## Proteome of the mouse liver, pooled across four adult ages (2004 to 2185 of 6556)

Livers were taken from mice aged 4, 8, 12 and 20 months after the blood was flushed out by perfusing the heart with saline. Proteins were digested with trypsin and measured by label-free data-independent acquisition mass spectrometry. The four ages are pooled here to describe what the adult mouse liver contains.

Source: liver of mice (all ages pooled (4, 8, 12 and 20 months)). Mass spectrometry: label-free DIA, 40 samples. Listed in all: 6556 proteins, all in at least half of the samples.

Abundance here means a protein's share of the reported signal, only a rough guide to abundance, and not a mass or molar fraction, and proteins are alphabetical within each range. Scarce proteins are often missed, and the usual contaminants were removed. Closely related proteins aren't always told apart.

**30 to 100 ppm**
symbol,protein
2200002D01Rik,RIKEN cDNA 2200002D01 gene
Aacs,Acetoacetyl-CoA synthetase
Abcc2,ATP-binding cassette sub-family C member 2
Ahctf1,Protein ELYS
Ahsa1,Activator of 90 kDa heat shock protein ATPase homolog 1
Akr1c20,Akr1c20 protein
Ap2s1,AP-2 complex subunit sigma
Apex1,DNA repair nuclease/redox regulator APEX1
Aprt,Adenine phosphoribosyltransferase
Arglu1,Arginine and glutamate-rich protein 1
Atad1,Outer mitochondrial transmembrane helix translocase
Atad3a,ATPase family AAA domain-containing protein 3A
Atp6v1a,V-type proton ATPase catalytic subunit A
Bax,Apoptosis regulator BAX
Blmh,Bleomycin hydrolase
Bzw1,eIF5-mimic protein 2
Ca2,Carbonic anhydrase 2
Cald1,Caldesmon 1
Casp6,Caspase-6
Cd163,Scavenger receptor cysteine-rich type 1 protein M130
Cd2bp2,CD2 antigen cytoplasmic tail-binding protein 2
Cd47,Leukocyte surface antigen CD47
Cdc42bpb,Serine/threonine-protein kinase MRCK beta
Cers2,Ceramide synthase 2
Ces1e,Carboxylesterase 1E
Cfi,Complement factor I
Cgnl1,Cingulin-like protein 1
Chtop,Chromatin target of PRMT1 protein
Cldn3,Claudin-3
Cope,Coatomer subunit epsilon
Cpsf7,Cleavage and polyadenylation specificity factor subunit 7
Cse1l,Exportin-2
Cstf2t,Cleavage stimulation factor subunit 2 tau variant
Ctsf,Cathepsin F
Ctss,Cathepsin S
Cyp2c55,Cytochrome P450 2C55
Cyp7b1,Cytochrome P450 7B1
Dctpp1,dCTP pyrophosphatase 1
Ddx1,ATP-dependent RNA helicase DDX1
Dhx15,ATP-dependent RNA helicase DHX15
Dis3l2,DIS3-like exonuclease 2
Dmd,Dystrophin
Dnase2,Deoxyribonuclease-2-alpha
Dpep1,Dipeptidase 1
Dpp7,Dipeptidyl peptidase 2
Eif2b4,Translation initiation factor eIF2B subunit delta
Eif3d,Eukaryotic translation initiation factor 3 subunit D
Eif3i,Eukaryotic translation initiation factor 3 subunit I
Eif3l,Eukaryotic translation initiation factor 3 subunit L
Eif4g3,Eukaryotic translation initiation factor 4 gamma 3
F2,Prothrombin
Fam114a1,Protein Noxp20
Farsa,Phenylalanine--tRNA ligase alpha subunit
Fbl,rRNA 2'-O-methyltransferase fibrillarin
Fdxr,"NADPH:adrenodoxin oxidoreductase, mitochondrial"
Fermt2,Fermitin family homolog 2
Fis1,Mitochondrial fission 1 protein
Fxr1,RNA-binding protein FXR1
G6pc1,Glucose-6-phosphatase catalytic subunit 1
Gch1,GTP cyclohydrolase 1
Gfus,GDP-L-fucose synthase
Gga1,ADP-ribosylation factor-binding protein GGA1
Gigyf2,GRB10-interacting GYF protein 2
Gimap4,GTPase IMAP family member 4
Gnb1,Guanine nucleotide-binding protein G(I)/G(S)/G(T) subunit beta-1
Gne,Bifunctional UDP-N-acetylglucosamine 2-epimerase/N-acetylmannosamine kinase
Gng11,Guanine nucleotide-binding protein G(I)/G(S)/G(O) subunit gamma-11
Gosr2,Golgi SNAP receptor complex member 2
Gstm4,Glutathione S-transferase Mu 4
Hmox2,Heme oxygenase 2
Hspa1b,Heat shock 70 kDa protein 1B
Htatsf1,17S U2 SnRNP complex component HTATSF1
Idh3g,"Isocitrate dehydrogenase [NAD] subunit gamma 1, mitochondrial"
Ier3ip1,Immediate early response 3-interacting protein 1
Ikbkg,NF-kappa-B essential modulator
Impa1,Inositol monophosphatase 1
Iqgap1,Ras GTPase-activating-like protein IQGAP1
Itpa,Inosine triphosphate pyrophosphatase
Itpr2,"Inositol 1,4,5-trisphosphate-gated calcium channel ITPR2"
Klhdc7a,Kelch domain-containing protein 7A
Ktn1,Kinectin
Lemd2,LEM domain-containing protein 2
Lsm4,U6 snRNA-associated Sm-like protein LSm4
Lsp1,Lymphocyte-specific protein 1
Lyve1,Lymphatic vessel endothelial hyaluronic acid receptor 1
Macroh2a2,Core histone macro-H2A.2
Mapt,Microtubule-associated protein tau
Mesd,LRP chaperone MESD
Mgll,Monoglyceride lipase
Mrc1,Macrophage mannose receptor 1
Mrfap1,MORF4 family-associated protein 1
Mrps34,Small ribosomal subunit protein mS34
Mrps5,Small ribosomal subunit protein uS5m
Mtus1,Microtubule-associated tumor suppressor 1 homolog
Myo18a,Unconventional myosin-XVIIIa
Naglu,Alpha-N-acetylglucosaminidase
Nasp,Nuclear autoantigenic sperm protein
Naxd,ATP-dependent (S)-NAD(P)H-hydrate dehydratase
Ngly1,Peptide-N(4)-(N-acetyl-beta-glucosaminyl)asparagine amidase
Nherf2,Na(+)/H(+) exchange regulatory cofactor NHE-RF2
Nomo1,BOS complex subunit NOMO1
Nop56,Nucleolar protein 56
Nrn1,Neuritin
Nt5c,"5'(3')-deoxyribonucleotidase, cytosolic type"
Nudt19,Acyl-coenzyme A diphosphatase NUDT19
Ocln,Occludin
Ola1,Obg-like ATPase 1
Otud4,OTU domain-containing protein 4
Pak2,Serine/threonine-protein kinase PAK 2
Pcmt1,Protein-L-isoaspartate(D-aspartate) O-methyltransferase
Pcmtd1,Protein-L-isoaspartate O-methyltransferase domain-containing protein 1
Pdhx,"Pyruvate dehydrogenase protein X component, mitochondrial"
Pex11a,Peroxisomal membrane protein 11A
Pfdn5,Prefoldin subunit 5
Phldb2,Pleckstrin homology-like domain family B member 2
Pin4,Peptidyl-prolyl cis-trans isomerase NIMA-interacting 4
Plbd1,Phospholipase B-like 1
Ppfia1,Ppfia1 protein
Ppfibp2,Liprin-beta-2
Ppp6r1,Serine/threonine-protein phosphatase 6 regulatory subunit 1
Preb,Guanine nucleotide-exchange factor SEC12
Prpf6,Pre-mRNA-processing factor 6
Prxl2a,Peroxiredoxin-like 2A
Psmb9,Proteasome subunit beta type-9
Psme3ip1,PSME3-interacting protein
Pxk,PX domain-containing protein kinase-like protein
Pxmp4,Peroxisomal membrane protein 4
Q91Z58,Uncharacterized protein C6orf132 homolog
Rad21,Double-strand-break repair protein rad21 homolog
Raet1d,Retinoic acid early-inducible protein 1-delta
Rala,Ras-related protein Ral-A
Raly,RNA-binding protein Raly
Rasip1,Ras-interacting protein 1
Rbm10,RNA-binding protein 10
Rdh11,Retinol dehydrogenase 11
Rigi,Antiviral innate immune response receptor RIG-I
Rnf213,E3 ubiquitin-protein ligase RNF213
Rnpep,Aminopeptidase B
Rsl1d1,Ribosomal L1 domain-containing protein 1
Rwdd4,RWD domain-containing protein 4
S100a1,Protein S100-A1
S100a6,Protein S100-A6
Sacm1l,Phosphatidylinositol-3-phosphatase SAC1
Scrib,Protein scribble homolog
Serpinf2,Alpha-2-antiplasmin
Sf3b3,Splicing factor 3B subunit 3
Sigirr,Single Ig IL-1-related receptor
Sirpa,Tyrosine-protein phosphatase non-receptor type substrate 1
Slain2,SLAIN motif-containing protein 2
Smndc1,Survival of motor neuron-related-splicing factor 30
Sqstm1,Sequestosome-1
Srm,Spermidine synthase
Srp54,Signal recognition particle subunit SRP54
Srp9,Signal recognition particle 9 kDa protein
Stam2,Signal transducing adapter molecule 2
Stat1,Signal transducer and activator of transcription 1
Stat3,Signal transducer and activator of transcription 3
Stau1,Double-stranded RNA-binding protein Staufen homolog 1
Syap1,Synapse-associated protein 1
Taf15,"TAF15 RNA polymerase II, TATA box binding protein (TBP)-associated factor"
Tagln,Transgelin
Tdo2,"Tryptophan 2,3-dioxygenase"
Tm9sf2,Transmembrane 9 superfamily member 2
Tmem214,Transmembrane protein 214
Tpp2,Tripeptidyl-peptidase 2
Trmt112,Multifunctional methyltransferase subunit TRM112-like protein
Twf1,Twinfilin-1
U2af1,Splicing factor U2AF 35 kDa subunit
Ubap2,Ubiquitin-associated protein 2
Ube2k,Ubiquitin-conjugating enzyme E2 K
Uggt1,UDP-glucose:glycoprotein glucosyltransferase 1
Ugt2b35,UDP-glucuronosyltransferase
Upf1,Regulator of nonsense transcripts 1
Vps29,Vacuolar protein sorting-associated protein 29
Vps9d1,VPS9 domain-containing protein 1
Vtn,Vitronectin
Vwa5a,von Willebrand factor A domain-containing protein 5A
Wbp2,WW domain-binding protein 2
Wipi2,WD repeat domain phosphoinositide-interacting protein 2
Wnk1,Serine/threonine-protein kinase WNK1
Zc3h14,Zinc finger CCCH domain-containing protein 14
Zdhhc5,Palmitoyltransferase ZDHHC5